**Cecal content metabolites in 129S1 versus C57BL/6J mice on a high-fat diet**

Male 129S1 and C57BL/6J mice were fed a 60% fat diet for 12 weeks, and their cecal contents were profiled by HILIC LC-MS in positive mode. C57BL/6J mice readily become obese and insulin resistant on this diet, whereas 129S1 mice resist it. Cecal metabolites reflect both the host and its gut bacteria, which differ between these strains.

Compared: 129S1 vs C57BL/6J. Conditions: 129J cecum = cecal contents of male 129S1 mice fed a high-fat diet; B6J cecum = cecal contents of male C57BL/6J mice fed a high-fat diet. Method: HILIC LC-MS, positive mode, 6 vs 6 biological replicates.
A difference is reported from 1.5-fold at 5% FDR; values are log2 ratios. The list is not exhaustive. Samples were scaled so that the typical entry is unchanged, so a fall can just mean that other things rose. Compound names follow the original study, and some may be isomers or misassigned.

Of 138 compounds tested, 11 were higher and 16 lower in “129J cecum” than in “B6J cecum”.

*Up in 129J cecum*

| Metabolite | Log2 fold change | Consistent replicates |
| --- | --- | --- |
| N-Methylproline | +4.6 | 6/6 |
| CAR 16:0;O | +3.4 | 5/6 |
| Proline betaine | +3.3 | 6/6 |
| Acisoga | +3.0 | 6/6 |
| 4-Acetamidobutanoic acid | +2.1 | 6/6 |
| DMGV | +2.1 | 5/6 |
| Histamine | +1.7 | 6/6 |
| CAR DC3:0 | +1.6 | 6/6 |
| Methionine sulfoxide | +1.6 | 6/6 |
| 5-Methylcytidine | +1.3 | 6/6 |
| Pipecolic acid | +1.3 | 6/6 |

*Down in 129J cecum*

| Compound | Log2 fold change | Consistent replicates |
| --- | --- | --- |
| PC 32:2 | -2.7 | 6/6 |
| LPC 20:1 | -2.5 | 6/6 |
| LPE 16:0 | -2.3 | 6/6 |
| PE 34:0 | -2.0 | 6/6 |
| LPC 16:0 | -1.9 | 6/6 |
| LPE 18:0 | -1.9 | 6/6 |
| LPE 20:0 | -1.8 | 6/6 |
| Anserine | -1.8 | 6/6 |
| LPC 18:0 | -1.6 | 6/6 |
| PC 30:0 | -1.6 | 6/6 |
| LPC 18:3 | -1.6 | 6/6 |
| SDMA | -1.4 | 6/6 |
| LPC 24:0 | -1.3 | 6/6 |
| Dimethylarginine | -1.3 | 6/6 |
| LPC 16:1 | -1.2 | 6/6 |
| PE 36:4 | -0.7 | 6/6 |

Lysophosphatidylcholines and lysophosphatidylethanolamines are consistently lower in 129S1 cecal contents. N-methylproline and proline betaine, compounds usually of plant or microbial origin, are strongly higher. Differences in gut microbiota between the strains likely contribute alongside host genetics.